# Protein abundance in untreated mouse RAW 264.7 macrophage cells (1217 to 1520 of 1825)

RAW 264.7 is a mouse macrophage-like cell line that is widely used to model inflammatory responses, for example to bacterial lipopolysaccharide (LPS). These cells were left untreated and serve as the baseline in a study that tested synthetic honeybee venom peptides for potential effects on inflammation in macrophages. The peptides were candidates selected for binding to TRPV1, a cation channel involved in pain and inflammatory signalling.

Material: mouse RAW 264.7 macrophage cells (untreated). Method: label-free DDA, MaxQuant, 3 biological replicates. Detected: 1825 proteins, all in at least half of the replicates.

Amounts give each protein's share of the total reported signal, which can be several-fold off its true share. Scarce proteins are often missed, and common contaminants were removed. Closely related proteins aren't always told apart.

| gene | description | share (ppm) | seen in |
| --- | --- | --- | --- |
| Cycs | Cytochrome c, somatic | 43 | 3/3 |
| Copz1 | Coatomer subunit zeta-1 | 43 | 3/3 |
| Pgrmc1 | Membrane-associated progesterone receptor component 1 | 43 | 3/3 |
| Ipo4 | Importin-4 | 42 | 3/3 |
| Ubxn1 | UBX domain-containing protein 1 | 42 | 3/3 |
| Bzw1 | eIF5-mimic protein 2 | 42 | 2/3 |
| Gtf2f1 | General transcription factor IIF subunit 1 | 42 | 3/3 |
| Alkbh5 | RNA demethylase ALKBH5 | 41 | 3/3 |
| Npepps | Puromycin-sensitive aminopeptidase | 41 | 3/3 |
| Ero1b | ERO1-like protein beta | 41 | 3/3 |
| Larp4b | La-related protein 4B | 41 | 3/3 |
| Cops8 | COP9 signalosome complex subunit 8 | 41 | 3/3 |
| Hdac1 | Histone deacetylase 1 | 41 | 3/3 |
| Mtrex | Exosome RNA helicase MTR4 | 41 | 3/3 |
| Ubtf | Nucleolar transcription factor 1 | 41 | 3/3 |
| Isoc1 | Isochorismatase domain-containing protein 1 | 41 | 3/3 |
| Psmd6 | 26S proteasome non-ATPase regulatory subunit 6 | 40 | 3/3 |
| Cdk6 | Cyclin-dependent kinase 6 | 40 | 3/3 |
| Lamc1 | Laminin subunit gamma-1 | 40 | 3/3 |
| Hacd2 | Very-long-chain (3R)-3-hydroxyacyl-CoA dehydratase 2 | 40 | 3/3 |
| Smpdl3b | Acid sphingomyelinase-like phosphodiesterase 3b | 40 | 3/3 |
| Ddx6 | Probable ATP-dependent RNA helicase DDX6 | 40 | 3/3 |
| Cmpk2 | UMP-CMP kinase 2, mitochondrial | 40 | 3/3 |
| Rrp1b | Ribosomal RNA processing protein 1 homolog B | 40 | 3/3 |
| Slc25a12 | Electrogenic aspartate/glutamate antiporter SLC25A12, mitochondrial | 40 | 3/3 |
| Utp15 | U3 small nucleolar RNA-associated protein 15 homolog | 40 | 3/3 |
| Lrch4 | Leucine-rich repeat and calponin homology domain-containing protein 4 | 40 | 3/3 |
| Smad2/Smad3/Smad9 | Mothers against decapentaplegic homolog 2 | 40 | 3/3 |
| Dpm1 | Dolichol-phosphate mannosyltransferase subunit 1 | 40 | 3/3 |
| Far1 | Fatty acyl-CoA reductase 1 | 39 | 3/3 |
| Mpst | 3-mercaptopyruvate sulfurtransferase | 39 | 2/3 |
| Bcas2 | Pre-mRNA-splicing factor SPF27 | 39 | 3/3 |
| Vdac3 | Non-selective voltage-gated ion channel VDAC3 | 39 | 3/3 |
| Mycbp | c-Myc-binding protein | 39 | 3/3 |
| Emd | Emerin | 39 | 3/3 |
| Cast | Calpastatin | 39 | 3/3 |
| Smarcc1 | SWI/SNF complex subunit SMARCC1 | 39 | 3/3 |
| Snx4 | Sorting nexin-4 | 39 | 3/3 |
| Nle1 | Notchless protein homolog 1 | 39 | 3/3 |
| Gapdhs | Glyceraldehyde-3-phosphate dehydrogenase, testis-specific | 39 | 2/3 |
| Ubqln2 | Ubiquilin-2 | 39 | 3/3 |
| Slc16a3 | Monocarboxylate transporter 4 | 39 | 3/3 |
| Gtpbp4 | GTP-binding protein 4 | 38 | 3/3 |
| Eftud2 | 116 kDa U5 small nuclear ribonucleoprotein component | 38 | 3/3 |
| Cpne3 | Copine-3 | 38 | 3/3 |
| Comt | Catechol O-methyltransferase | 38 | 3/3 |
| Scfd1 | Sec1 family domain-containing protein 1 | 38 | 3/3 |
| Polr2b | DNA-directed RNA polymerase II subunit RPB2 | 38 | 3/3 |
| Exosc4 | Exosome complex component RRP41 | 38 | 3/3 |
| Nhp2 | H/ACA ribonucleoprotein complex subunit 2 | 38 | 3/3 |
| Fads2 | Acyl-CoA 6-desaturase | 38 | 3/3 |
| Sec11a | Signal peptidase complex catalytic subunit SEC11A | 38 | 3/3 |
| Gorasp2 | Golgi reassembly-stacking protein 2 | 38 | 3/3 |
| Cenpv | Centromere protein V | 37 | 3/3 |
| Ptrh2 | Peptidyl-tRNA hydrolase 2, mitochondrial | 37 | 3/3 |
| Snx1 | Sorting nexin-1 | 37 | 3/3 |
| Abcf2 | ATP-binding cassette sub-family F member 2 | 37 | 2/3 |
| Saal1 | Protein SAAL1 | 37 | 3/3 |
| Pnn | Pinin | 37 | 3/3 |
| Rabggta | Geranylgeranyl transferase type-2 subunit alpha | 37 | 3/3 |
| Ifi44l | Interferon-induced protein 44-like | 37 | 3/3 |
| Msh2 | DNA mismatch repair protein Msh2 | 37 | 3/3 |
| Tap1 | Antigen peptide transporter 1 | 37 | 2/3 |
| Mecr | Enoyl-[acyl-carrier-protein] reductase, mitochondrial | 36 | 3/3 |
| Lpxn | Leupaxin | 36 | 2/3 |
| Naxe | NAD(P)H-hydrate epimerase | 36 | 3/3 |
| Metap2 | Methionine aminopeptidase 2 | 36 | 3/3 |
| Ftsj3 | pre-rRNA 2'-O-ribose RNA methyltransferase FTSJ3 | 36 | 3/3 |
| Chordc1 | Cysteine and histidine-rich domain-containing protein 1 | 36 | 3/3 |
| Snrpb/Snrpn | Small nuclear ribonucleoprotein-associated protein B | 36 | 3/3 |
| Emilin2 | EMILIN-2 | 36 | 3/3 |
| Ptbp3 | Polypyrimidine tract-binding protein 3 | 36 | 3/3 |
| Stap1 | Signal-transducing adaptor protein 1 | 36 | 3/3 |
| Smarca5 | SWI/SNF-related matrix-associated actin-dependent regulator of chromatin subfamily A member 5 | 35 | 3/3 |
| Prkacb | cAMP-dependent protein kinase catalytic subunit beta | 35 | 3/3 |
| Mesd | LRP chaperone MESD | 35 | 3/3 |
| Cwc27 | Spliceosome-associated protein CWC27 homolog | 35 | 3/3 |
| Nup155 | Nuclear pore complex protein Nup155 | 35 | 3/3 |
| Prc1 | Protein regulator of cytokinesis 1 | 35 | 3/3 |
| Abce1 | ATP-binding cassette sub-family E member 1 | 35 | 3/3 |
| Klc1 | Kinesin light chain 1 | 35 | 3/3 |
| Copb2 | Coatomer subunit beta' | 35 | 3/3 |
| Casp1 | Caspase-1 | 35 | 3/3 |
| Wipf1 | WAS/WASL-interacting protein family member 1 | 35 | 2/3 |
| Atp6v0a1 | V-type proton ATPase 116 kDa subunit a 1 | 35 | 3/3 |
| Surf4 | Surfeit locus protein 4 | 34 | 3/3 |
| Irf5 | Interferon regulatory factor 5 | 34 | 3/3 |
| Uba6 | Ubiquitin-like modifier-activating enzyme 6 | 34 | 3/3 |
| Itgal | Integrin alpha-L | 34 | 2/3 |
| Spcs1 | Signal peptidase complex subunit 1 | 34 | 3/3 |
| B4galnt1 | Beta-1,4 N-acetylgalactosaminyltransferase 1 | 34 | 3/3 |
| Actr1a/Actr1b | Alpha-centractin | 34 | 3/3 |
| Retreg2 | Reticulophagy regulator 2 | 34 | 3/3 |
| Itga5 | Integrin alpha-5 | 34 | 3/3 |
| Tsn | Translin | 34 | 3/3 |
| Prps1 | Ribose-phosphate pyrophosphokinase 1 | 34 | 3/3 |
| Ppp1r14b | Protein phosphatase 1 regulatory subunit 14B | 34 | 2/3 |
| Raver1 | Ribonucleoprotein PTB-binding 1 | 33 | 2/3 |
| Syf2 | Pre-mRNA-splicing factor SYF2 | 33 | 3/3 |
| Grcc10 | Protein C10 | 33 | 3/3 |
| Cbr1 | Carbonyl reductase [NADPH] 1 | 33 | 3/3 |
| Nop58 | Nucleolar protein 58 | 33 | 3/3 |
| Stxbp2 | Syntaxin-binding protein 2 | 33 | 3/3 |
| Magoh/Magohb | Protein mago nashi homolog | 33 | 3/3 |
| Echdc1 | Ethylmalonyl-CoA decarboxylase | 33 | 3/3 |
| Tmem38b | Trimeric intracellular cation channel type B | 33 | 3/3 |
| Tex10 | Testis-expressed protein 10 | 33 | 3/3 |
| Gstp1/Gstp2 | Glutathione S-transferase P 1 | 33 | 3/3 |
| Cab39 | Calcium-binding protein 39 | 33 | 3/3 |
| Ddx42 | ATP-dependent RNA helicase DDX42 | 32 | 2/3 |
| Ppp5c | Serine/threonine-protein phosphatase 5 | 32 | 3/3 |
| Ppp6r3 | Serine/threonine-protein phosphatase 6 regulatory subunit 3 | 32 | 3/3 |
| Tpp1 | Tripeptidyl-peptidase 1 | 32 | 3/3 |
| Prpf3 | U4/U6 small nuclear ribonucleoprotein Prp3 | 32 | 3/3 |
| Fkbp8 | Peptidyl-prolyl cis-trans isomerase FKBP8 | 32 | 3/3 |
| Uqcr10 | Cytochrome b-c1 complex subunit 9 | 32 | 3/3 |
| Glyr1 | Cytokine-like nuclear factor N-PAC | 32 | 2/3 |
| Itgb1 | Integrin beta-1 | 32 | 3/3 |
| Vma21 | Vacuolar ATPase assembly integral membrane protein Vma21 | 32 | 2/3 |
| Rps6ka3 | Ribosomal protein S6 kinase alpha-3 | 32 | 2/3 |
| Dnaja3 | DnaJ homolog subfamily A member 3, mitochondrial | 31 | 3/3 |
| Luc7l | Putative RNA-binding protein Luc7-like 1 | 31 | 3/3 |
| Ttc39b | Tetratricopeptide repeat protein 39B | 31 | 2/3 |
| Psmd14 | 26S proteasome non-ATPase regulatory subunit 14 | 31 | 3/3 |
| Bst2 | Bone marrow stromal antigen 2 | 31 | 3/3 |
| Lsm14a | Protein LSM14 homolog A | 31 | 3/3 |
| Lrrc40 | Leucine-rich repeat-containing protein 40 | 31 | 3/3 |
| Mrps23 | Small ribosomal subunit protein mS23 | 31 | 3/3 |
| Stx12 | Syntaxin-12 | 31 | 3/3 |
| Sp110 | Sp110 nuclear body protein | 31 | 2/3 |
| Psma6 | Proteasome subunit alpha type-6 | 31 | 3/3 |
| Prpsap1 | Phosphoribosyl pyrophosphate synthase-associated protein 1 | 31 | 3/3 |
| Epb41l2 | Band 4.1-like protein 2 | 30 | 3/3 |
| Mak16 | Protein MAK16 homolog | 30 | 3/3 |
| Ddx47 | Probable ATP-dependent RNA helicase DDX47 | 30 | 3/3 |
| Lmnb2 | Lamin-B2 | 30 | 3/3 |
| Mrps34 | Small ribosomal subunit protein mS34 | 30 | 3/3 |
| Rcn1 | Reticulocalbin-1 | 30 | 3/3 |
| Clip1 | CAP-Gly domain-containing linker protein 1 | 30 | 3/3 |
| Taok3 | Serine/threonine-protein kinase TAO3 | 30 | 3/3 |
| Mia3 | Transport and Golgi organization protein 1 homolog | 30 | 3/3 |
| Mri1 | Methylthioribose-1-phosphate isomerase | 30 | 3/3 |
| Wasf2 | Actin-binding protein WASF2 | 30 | 2/3 |
| Dcps | m7GpppX diphosphatase | 30 | 3/3 |
| Dock7 | Dedicator of cytokinesis protein 7 | 30 | 3/3 |
| Hm13 | Signal peptide peptidase | 30 | 3/3 |
| Emc8 | ER membrane protein complex subunit 8 | 30 | 3/3 |
| Tmem30a | Cell cycle control protein 50A | 30 | 3/3 |
| Sucla2 | Succinate--CoA ligase [ADP-forming] subunit beta, mitochondrial | 30 | 3/3 |
| Mavs | Mitochondrial antiviral-signaling protein | 30 | 3/3 |
| Polr2a | DNA-directed RNA polymerase II subunit RPB1 | 29 | 3/3 |
| Vwa5b1 | von Willebrand factor A domain-containing protein 5B1 | 29 | 2/3 |
| St3gal6 | Type 2 lactosamine alpha-2,3-sialyltransferase | 29 | 3/3 |
| Coa7 | Cytochrome c oxidase assembly factor 7 | 29 | 2/3 |
| Acot13 | Acyl-coenzyme A thioesterase 13 | 29 | 3/3 |
| Lap3 | Cytosol aminopeptidase | 29 | 3/3 |
| Umps | Uridine 5'-monophosphate synthase | 29 | 2/3 |
| Atp1a3 | Sodium/potassium-transporting ATPase subunit alpha-3 | 29 | 3/3 |
| Cadm1 | Cell adhesion molecule 1 | 29 | 3/3 |
| Gas7 | Growth arrest-specific protein 7 | 29 | 3/3 |
| Arhgap1 | Rho GTPase-activating protein 1 | 29 | 3/3 |
| Gar1 | H/ACA ribonucleoprotein complex subunit 1 | 29 | 3/3 |
| Stk24/Stk26/Stk25 | Serine/threonine-protein kinase 24 | 29 | 2/3 |
| Diaph1 | Protein diaphanous homolog 1 | 29 | 3/3 |
| Sgpl1 | Sphingosine-1-phosphate lyase 1 | 28 | 3/3 |
| Psmd12 | 26S proteasome non-ATPase regulatory subunit 12 | 28 | 3/3 |
| Stx8 | Syntaxin-8 | 28 | 3/3 |
| Plaa | Phospholipase A-2-activating protein | 28 | 3/3 |
| Rpap3 | RNA polymerase II-associated protein 3 | 28 | 3/3 |
| Ddb1 | DNA damage-binding protein 1 | 28 | 3/3 |
| Sart1 | U4/U6.U5 tri-snRNP-associated protein 1 | 28 | 3/3 |
| Ppp2ca/Ppp2cb | Serine/threonine-protein phosphatase 2A catalytic subunit alpha isoform | 28 | 2/3 |
| Paf1 | RNA polymerase II-associated factor 1 homolog | 28 | 3/3 |
| Map2k2 | Dual specificity mitogen-activated protein kinase kinase 2 | 28 | 2/3 |
| Ufl1 | E3 UFM1-protein ligase 1 | 28 | 3/3 |
| Ndufa5 | NADH dehydrogenase [ubiquinone] 1 alpha subcomplex subunit 5 | 27 | 3/3 |
| Cmas | N-acylneuraminate cytidylyltransferase | 27 | 3/3 |
| Rnmt | mRNA cap guanine-N(7) methyltransferase | 27 | 3/3 |
| Abr | Active breakpoint cluster region-related protein | 27 | 2/3 |
| Vta1 | Vacuolar protein sorting-associated protein VTA1 homolog | 27 | 2/3 |
| Ddi2 | Protein DDI1 homolog 2 | 27 | 3/3 |
| Psmd7 | 26S proteasome non-ATPase regulatory subunit 7 | 27 | 3/3 |
| Epb41 | Protein 4.1 | 27 | 3/3 |
| Rpl32 | Large ribosomal subunit protein eL32 | 27 | 3/3 |
| Smc4 | Structural maintenance of chromosomes protein 4 | 27 | 2/3 |
| Bnip3 | BCL2/adenovirus E1B 19 kDa protein-interacting protein 3 | 27 | 3/3 |
| Bysl | Bystin | 27 | 3/3 |
| Sec23a | Protein transport protein Sec23A | 27 | 3/3 |
| Samm50 | Sorting and assembly machinery component 50 homolog | 27 | 3/3 |
| Scpep1 | Retinoid-inducible serine carboxypeptidase | 27 | 3/3 |
| Dnajc3 | DnaJ homolog subfamily C member 3 | 27 | 2/3 |
| Thumpd1 | THUMP domain-containing protein 1 | 27 | 3/3 |
| Acat2 | Acetyl-CoA acetyltransferase, cytosolic | 26 | 2/3 |
| Adar | Double-stranded RNA-specific adenosine deaminase | 26 | 2/3 |
| Dtx3l | E3 ubiquitin-protein ligase DTX3L | 26 | 3/3 |
| Arf6 | ADP-ribosylation factor 6 | 26 | 3/3 |
| Rpl7l1 | Large ribosomal subunit protein uL30-like 1 | 26 | 3/3 |
| Wapl | Wings apart-like protein homolog | 26 | 3/3 |
| Slirp | SRA stem-loop-interacting RNA-binding protein, mitochondrial | 26 | 3/3 |
| Acaca | Acetyl-CoA carboxylase 1 | 26 | 3/3 |
| Hdhd2 | Haloacid dehalogenase-like hydrolase domain-containing protein 2 | 26 | 3/3 |
| Blvrb | Flavin reductase (NADPH) | 26 | 2/3 |
| Cpsf1 | Cleavage and polyadenylation specificity factor subunit 1 | 26 | 3/3 |
| Nsdhl | Sterol-4-alpha-carboxylate 3-dehydrogenase, decarboxylating | 26 | 3/3 |
| Alox5 | Polyunsaturated fatty acid 5-lipoxygenase | 25 | 3/3 |
| Fis1 | Mitochondrial fission 1 protein | 25 | 3/3 |
| Pelp1 | Proline-, glutamic acid- and leucine-rich protein 1 | 25 | 3/3 |
| Gga1 | ADP-ribosylation factor-binding protein GGA1 | 25 | 3/3 |
| Pmpcb | Mitochondrial-processing peptidase subunit beta | 25 | 2/3 |
| Mark2 | Serine/threonine-protein kinase MARK2 | 25 | 2/3 |
| Rragc/Rragd | Ras-related GTP-binding protein C | 25 | 3/3 |
| Kri1 | Protein KRI1 homolog | 25 | 3/3 |
| Rbm17 | Splicing factor 45 | 25 | 3/3 |
| Ugt1a7 | UDP-glucuronosyltransferase 1A7 | 25 | 3/3 |
| Cope | Coatomer subunit epsilon | 25 | 2/3 |
| Ifi208 | Interferon-activable protein 208 | 25 | 2/3 |
| Dnajc10 | DnaJ homolog subfamily C member 10 | 25 | 3/3 |
| Arhgef6 | Rho guanine nucleotide exchange factor 6 | 25 | 3/3 |
| Kifc1 | Kinesin-like protein KIFC1 | 24 | 3/3 |
| Arfgap2 | ADP-ribosylation factor GTPase-activating protein 2 | 24 | 3/3 |
| Plp2 | Proteolipid protein 2 | 24 | 3/3 |
| Tma16 | Translation machinery-associated protein 16 | 24 | 2/3 |
| Picalm | Phosphatidylinositol-binding clathrin assembly protein | 24 | 3/3 |
| Gabpa | GA-binding protein alpha chain | 24 | 3/3 |
| Arl6ip5 | PRA1 family protein 3 | 24 | 3/3 |
| Alkbh3 | Alpha-ketoglutarate-dependent dioxygenase alkB homolog 3 | 24 | 3/3 |
| Stxbp1 | Syntaxin-binding protein 1 | 24 | 3/3 |
| Gpd2 | Glycerol-3-phosphate dehydrogenase, mitochondrial | 24 | 3/3 |
| Arf4 | ADP-ribosylation factor 4 | 24 | 3/3 |
| Rbm14 | RNA-binding protein 14 | 24 | 3/3 |
| Psma2 | Proteasome subunit alpha type-2 | 24 | 2/3 |
| Timm44 | Mitochondrial import inner membrane translocase subunit TIM44 | 24 | 3/3 |
| Ermp1 | Endoplasmic reticulum metallopeptidase 1 | 24 | 3/3 |
| Dars2 | Aspartate--tRNA ligase, mitochondrial | 24 | 3/3 |
| Nop14 | Nucleolar protein 14 | 23 | 3/3 |
| Larp4 | La-related protein 4 | 23 | 3/3 |
| Grsf1 | G-rich sequence factor 1 | 23 | 3/3 |
| Pkn1 | Serine/threonine-protein kinase N1 | 23 | 2/3 |
| Utp20 | Small subunit processome component 20 homolog | 23 | 3/3 |
| Ddx27 | Probable ATP-dependent RNA helicase DDX27 | 23 | 3/3 |
| Pik3c2a | Phosphatidylinositol 4-phosphate 3-kinase C2 domain-containing subunit alpha | 23 | 3/3 |
| Hnrnph2 | Heterogeneous nuclear ribonucleoprotein H2 | 23 | 3/3 |
| Nagpa | N-acetylglucosamine-1-phosphodiester alpha-N-acetylglucosaminidase | 23 | 3/3 |
| Ndufb3 | NADH dehydrogenase [ubiquinone] 1 beta subcomplex subunit 3 | 23 | 2/3 |
| Plbd2 | Putative phospholipase B-like 2 | 23 | 2/3 |
| Dph5 | Diphthine methyl ester synthase | 23 | 2/3 |
| Dctn1 | Dynactin subunit 1 | 23 | 2/3 |
| Ankrd17 | Ankyrin repeat domain-containing protein 17 | 23 | 2/3 |
| Srpra | Signal recognition particle receptor subunit alpha | 23 | 3/3 |
| Atg7 | Ubiquitin-like modifier-activating enzyme ATG7 | 23 | 3/3 |
| Hmgcs1 | Hydroxymethylglutaryl-CoA synthase, cytoplasmic | 23 | 3/3 |
| Faf2 | FAS-associated factor 2 | 23 | 3/3 |
| RTRAF | RNA transcription, translation and transport factor protein | 23 | 2/3 |
| Rnf20 | E3 ubiquitin-protein ligase BRE1A | 23 | 3/3 |
| Dnajb1 | DnaJ homolog subfamily B member 1 | 23 | 3/3 |
| Mrpl19 | Large ribosomal subunit protein bL19m | 22 | 3/3 |
| Glmn | Glomulin | 22 | 3/3 |
| Mapkapk2 | MAP kinase-activated protein kinase 2 | 22 | 3/3 |
| Incenp | Inner centromere protein | 22 | 3/3 |
| Cep97 | Centrosomal protein of 97 kDa | 22 | 2/3 |
| Tbce | Tubulin-specific chaperone E | 22 | 3/3 |
| Ndufa13 | NADH dehydrogenase [ubiquinone] 1 alpha subcomplex subunit 13 | 22 | 3/3 |
| Baz1b | Tyrosine-protein kinase BAZ1B | 22 | 3/3 |
| Nploc4 | Nuclear protein localization protein 4 homolog | 22 | 3/3 |
| Prkcd | Protein kinase C delta type | 22 | 3/3 |
| Suclg1 | Succinate--CoA ligase [ADP/GDP-forming] subunit alpha, mitochondrial | 22 | 3/3 |
| Acadm | Medium-chain specific acyl-CoA dehydrogenase, mitochondrial | 22 | 2/3 |
| Stat3 | Signal transducer and activator of transcription 3 | 22 | 3/3 |
| Ndufa12 | NADH dehydrogenase [ubiquinone] 1 alpha subcomplex subunit 12 | 22 | 3/3 |
| Itm2c | Integral membrane protein 2C | 22 | 3/3 |
| Stt3b | Dolichyl-diphosphooligosaccharide--protein glycosyltransferase subunit STT3B | 22 | 3/3 |
| Pmvk | Phosphomevalonate kinase | 22 | 3/3 |
| Vps26b | Vacuolar protein sorting-associated protein 26B | 22 | 2/3 |
| Prune1 | Exopolyphosphatase PRUNE1 | 22 | 3/3 |
| Ndufa9 | NADH dehydrogenase [ubiquinone] 1 alpha subcomplex subunit 9, mitochondrial | 22 | 3/3 |
| Prpf40a/Prpf40b | Pre-mRNA-processing factor 40 homolog A | 22 | 3/3 |
| Mrps7 | Small ribosomal subunit protein uS7m | 21 | 3/3 |
| Csnk2a2 | Casein kinase II subunit alpha' | 21 | 3/3 |
| Ptpn12 | Tyrosine-protein phosphatase non-receptor type 12 | 21 | 3/3 |
| Prpf19 | Pre-mRNA-processing factor 19 | 21 | 2/3 |
| Psmb1 | Proteasome subunit beta type-1 | 21 | 3/3 |
| Vav3 | Guanine nucleotide exchange factor VAV3 | 21 | 3/3 |
| Tpp2 | Tripeptidyl-peptidase 2 | 21 | 3/3 |
| Bub3 | Mitotic checkpoint protein BUB3 | 21 | 2/3 |
| Hccs | Holocytochrome c-type synthase | 21 | 3/3 |
| Hadh | Hydroxyacyl-coenzyme A dehydrogenase, mitochondrial | 21 | 2/3 |
| Hck | Tyrosine-protein kinase HCK | 21 | 3/3 |
| Vma22 | Vacuolar ATPase assembly protein VMA22 | 21 | 2/3 |
| Myof | Myoferlin | 21 | 2/3 |
| Ndufa10 | NADH dehydrogenase [ubiquinone] 1 alpha subcomplex subunit 10, mitochondrial | 21 | 3/3 |
| Mrpl9 | Large ribosomal subunit protein bL9m | 21 | 3/3 |
| Rpa1 | Replication protein A 70 kDa DNA-binding subunit | 21 | 3/3 |
| Akap8 | A-kinase anchor protein 8 | 21 | 3/3 |
| Atp2b4 | Plasma membrane calcium-transporting ATPase 4 | 21 | 3/3 |
| Plcg2 | 1-phosphatidylinositol 4,5-bisphosphate phosphodiesterase gamma-2 | 21 | 3/3 |
| Arpc3 | Actin-related protein 2/3 complex subunit 3 | 21 | 3/3 |
| Tmem167a | Protein kish-A | 21 | 2/3 |
| Cpd | Carboxypeptidase D | 21 | 2/3 |
| Sirpa | Tyrosine-protein phosphatase non-receptor type substrate 1 | 20 | 2/3 |
| Rps23 | Small ribosomal subunit protein uS12 | 20 | 2/3 |
| Rpl22l1 | Ribosomal protein eL22-like 1 | 20 | 2/3 |
| Snrpd1 | Small nuclear ribonucleoprotein Sm D1 | 20 | 3/3 |
| RtcA | RNA 3'-terminal phosphate cyclase | 20 | 2/3 |
| Apobec1 | C->U-editing enzyme APOBEC-1 | 20 | 3/3 |